Title: Ig-like domain-containing protein (A0A287AP95), Sus scrofa

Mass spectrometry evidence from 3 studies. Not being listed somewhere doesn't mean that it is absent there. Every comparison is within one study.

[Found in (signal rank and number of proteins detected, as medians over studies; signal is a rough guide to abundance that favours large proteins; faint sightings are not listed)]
ileum | no. 420 of 3300 (1 study)
pituitary gland | no. 770 of 6400 (1 study)
cecum | no. 610 of 3500 (1 study)
distal colon | no. 670 of 3200 (1 study)
proximal colon | no. 820 of 3500 (1 study)
breast | no. 1400 of 2200 (1 study)
jejunum | no. 1800 of 3500 (1 study)